**Tmem135, Transmembrane protein 135, Mus musculus**

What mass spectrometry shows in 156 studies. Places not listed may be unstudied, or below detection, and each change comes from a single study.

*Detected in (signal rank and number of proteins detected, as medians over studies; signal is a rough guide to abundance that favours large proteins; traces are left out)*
- MII oocytes — no. 1300 of 5200 (3 studies, 1000 to 1800)
- late 2-cell embryo — no. 1300 of 5200 (2 studies, 1100 to 1500)
- late 1-cell embryo — no. 1400 of 5200 (2 studies, 1200 to 1600)
- gonadal white adipocytes — no. 1700 of 7600 (1 study)
- kidney tubules — no. 1600 of 6100 (2 studies, 1500 to 1700)
- 2-cell embryo — no. 990 of 2200 (1 study)
- full-grown oocytes — no. 980 of 2200 (1 study)
- adipose tissue — no. 1700 of 6500 (1 study)
- 8-cell embryo — no. 1400 of 3900 (2 studies, 1100 to 1600)
- 4-cell embryo — no. 1300 of 3600 (2 studies, 1300 to 1400)
- visceral adipose tissue — no. 2100 of 8700 (1 study)
- hepatocytes — no. 1600 of 4900 (4 studies, 790 to 2500)
- epididymal white adipose tissue — no. 1900 of 6200 (3 studies, 1400 to 2900)
- subcutaneous adipose tissue — no. 2300 of 8700 (1 study)
- liver — no. 1800 of 5300 (62 studies, middle half 1400 to 2200)
- 1-cell embryo — no. 1300 of 2500 (1 study)
- gonadal adipose tissue — no. 2300 of 6400 (1 study)
- brown adipose tissue — no. 2200 of 5600 (6 studies, 1300 to 3400)
- intestinal epithelial cells — no. 2500 of 7300 (1 study)
- kidney — no. 2200 of 5800 (15 studies, middle half 2100 to 3000)
- liver-recruited macrophages — no. 2300 of 4600 (1 study)
- sperm — no. 2200 of 4200 (1 study)
- primary hepatocytes — no. 2400 of 4900 (2 studies, 1600 to 3300)
- subcutaneous white adipose tissue — no. 2800 of 6100 (3 studies, 2500 to 3600)
- ovary — no. 2800 of 5900 (1 study)
- oocytes — no. 2200 of 3600 (2 studies)
- BV-2 cells — no. 3200 of 7100 (2 studies, 2500 to 3900)
- gastric epithelial cells — no. 2500 of 4400 (1 study)
- cortex — no. 3100 of 6700 (1 study)
- cardiomyocytes — no. 2900 of 5500 (1 study)
- heart — no. 2900 of 5500 (7 studies, 2200 to 3400)
- brain endothelial cells — no. 3800 of 7200 (1 study)
- bone marrow-derived macrophages — no. 3500 of 6300 (6 studies, 3400 to 4400)
- N9 microglia — no. 3600 of 6300 (1 study)
- intestine — no. 3300 of 5300 (2 studies, 1600 to 5000)
- left ventricle — no. 3200 of 4800 (3 studies, 2700 to 3300)
- microglia — no. 4000 of 7400 (3 studies, 2300 to 4400)
- liver sinusoidal endothelial cells — no. 3800 of 6500 (1 study)
- colon epithelium (Mus musculus with Citrobacter rodentium) — no. 3800 of 6300 (1 study)
- testis — no. 4100 of 7200 (1 study)
- spinal cord macrophages — no. 4400 of 8400 (1 study)
- cerebellum — no. 3900 of 6200 (2 studies, 3300 to 4400)
- immortalized bone marrow-derived macrophages — no. 3900 of 6300 (1 study)
- cultured microglia — no. 4100 of 7000 (1 study)
- colon epithelial cells — no. 4400 of 7300 (2 studies)
- jejunum — no. 4500 of 7600 (2 studies, 2900 to 6100)
- retina — no. 4400 of 7300 (1 study)
- hypothalamus — no. 4000 of 6000 (1 study)
- IMG microglial cells — no. 4500 of 7300 (1 study)
- spleen — no. 4900 of 8800 (2 studies, 4200 to 5700)
- RAW264.7 cells — no. 4200 of 6200 (1 study)
- J774A.1 cells — no. 4100 of 5900 (1 study)
- brain — no. 4900 of 7900 (6 studies, 180 to 5400)
- ML-1 cells — no. 4700 of 7100 (1 study)
- spermatocytes — no. 4700 of 7000 (1 study)
- pancreatic islets — no. 5300 of 8500 (2 studies, 5100 to 5600)
- lung — no. 5700 of 9400 (2 studies, 5600 to 5800)
- spermatogonia — no. 5000 of 7300 (1 study)
- hepatoma cells — no. 5800 of 8600 (1 study)
- colon — no. 6100 of 9400 (2 studies, 6100 to 6200)
- glomeruli — no. 6500 of 9700 (1 study)

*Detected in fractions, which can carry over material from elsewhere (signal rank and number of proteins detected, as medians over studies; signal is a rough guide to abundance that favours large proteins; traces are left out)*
- liver, mitochondria — no. 450 of 2400 (3 studies, 260 to 620)
- intestine, integral membranes — no. 570 of 1900 (1 study)

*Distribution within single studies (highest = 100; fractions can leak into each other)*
- liver 100, kidney 74, brain 34
- morula 100, 4-cell embryo 90, late 2-cell embryo 84, late 1-cell embryo 78, down to blastocyst 34
- liver 100, kidney 78, brain 31

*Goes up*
- obese vs lean mice, ultracentrifugation-isolated AdEVs, in adipocyte-derived extracellular vesicles from epididymal white adipose tissue of male C57BL/6J mice, isolated by ultracentrifugation: quantified only in obese UC (n=4)
- Compound 27 Elovl1 inhibitor (7 days) vs vehicle, in membrane fraction of bone marrow cells from INR leukemic mice co-cultured with bone marrow endothelial cells: 1.8× (n=3)
- Emc3 knockout vs floxed control, in brown adipose tissue of mice: 4× (n=3)
- wild-type C. rodentium-attached cells (6 dpi) vs uninfected, in EpCAM+ colonic epithelial cells sorted from distal colon of C57BL/6 mice: 1.3× (n=3)
- differentiated enterocyte-like state (Wnt inhibition with IWP-2) vs crypt-like state (Wnt stimulation with CHIR99021), in mini-gut organoids grown from mouse Lgr5+ intestinal stem cells in Matrigel: 5× (n=3)
- differentiated (Wnt inhibition, IWP-2) vs crypt-like (Wnt stimulation, CHIR99021), in mini-gut organoids grown in Matrigel from mouse Lgr5+ intestinal stem cells: 5.1× (n=3)
- 4 weeks vs 1 week of age, in kidney of C57BL/6J mice: 3× (n=10)
- DEN-induced tumor vs nontumor tissue of DEN-treated mice, in mitochondria isolated from liver of adult C3H/HeJ mice: 1.8× (n=9)
- lanifibranor (30 mg/kg, 21 days) vs vehicle, in liver of female Lal-/- (lysosomal acid lipase-deficient) mice: 4.4× (n=4)
- old (19-21 months) vs young adult (3-4 months), in liver of mice: 1.9× (n=5)
- hepatocyte-specific Atg7 knockout vs control, in cytoplasmic fraction of livers from 3-month-old C57BL/6 mice: 2.1×
- hepatocyte Atg7 knockout with p62 S351A vs control, in cytoplasmic fraction of livers from 3-month-old C57BL/6 mice: 3×
- hepatocyte Atg7 knockout with p62 T352A vs control, in cytoplasmic fraction of livers from 3-month-old C57BL/6 mice: 1.8×
- IgE, IL-4 and IL-33 vs untreated, in cultured primary mouse mast cells: 1.8× (n=4)
- postnatal day 15 vs day 10, in oocytes isolated from mouse ovaries: 1.9× (n=6)
- beta-cell Vps41 knockout vs floxed control, in pancreatic islets of female mice: 5.3× (n=3)
- high-fat diet vs control diet, in subcutaneous white adipose tissue of adult male C57BL/6 mice: 2.7× (n=6)
- cold (5 °C) vs thermoneutral (30 °C), 3 weeks, in subcutaneous white adipose tissue of male C57BL/6J mice: 2.9× (n=5)
- high-fat diet vs control diet, in visceral white adipose tissue of adult male C57BL/6 mice: 1.8× (n=6)
- high-fat diet in low responders vs control diet, in visceral white adipose tissue of adult male C57BL/6 mice: 1.7× (n=6)

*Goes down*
- Myc knockout vs control, in splenic follicular B cells from mice, sorted and activated in culture with anti-IgM and IL-4 for 24 h: 1.8× (n=3)
- Usp30 knockout vs wild type, IL-2 maintained, in in vitro activated cytotoxic T lymphocytes from mouse, maintained in IL-2: 2.4× (n=4)
- Usp30 knockout vs wild type, both restimulated with anti-CD3 for 4.5 h, in in vitro activated cytotoxic T lymphocytes from mouse, maintained in IL-2: 2.3× (n=4)
- 4 weeks high-fat diet then 4 weeks chow vs 8 weeks regular chow, in epididymal visceral white adipose tissue of mice: 2.8× (n=5)
- unilateral ureteral obstruction vs sham operation, in kidney of adult mice: quantified only in Sham (n=5)
- DEN-induced tumor vs saline-treated liver, in mitochondria isolated from liver of adult C3H/HeJ mice: 1.6× (n=8)
- C26 tumour-bearing cachexia vs PBS control, both vehicle-treated, in liver of adult male CD2F1 mice: 1.6× (n=4)
- 450 mOsm/l medium vs 350 mOsm/l control, both at 37 °C, in quiescent primary lung fibroblasts from mice, grown to confluence in culture: 2.6× (n=2)
- 32 °C vs 37 °C, both in 350 mOsm/l medium, in quiescent primary lung fibroblasts from mice, grown to confluence in culture: 1.9× (n=2)
- Neisseria OMVs (50 µg/mL, 24 h) vs PBS, in mouse macrophages in culture: 1.6× (n=3)
- Pkp2 conditional knockout vs control, in right ventricle of mice: 1.3× (n=5)

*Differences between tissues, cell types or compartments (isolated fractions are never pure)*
- kidney vs brain, in Mus musculus: 2.1× higher (n=2)
- kidney vs brain, in Mus musculus: 2.5× higher (n=2)
- kidney vs liver, ZT4, in Mus musculus nuclear extract: 2.6× lower (n=3)
- liver vs brain, in Mus musculus: 2.9× higher (n=2)
- liver vs brain, in Mus musculus: 3.2× higher (n=2)
- lung vs liver, ZT7, in Mus musculus nuclear extract: 7.7× lower (n=3)
- lung vs liver, ZT10, in Mus musculus nuclear extract: 15× lower (n=3)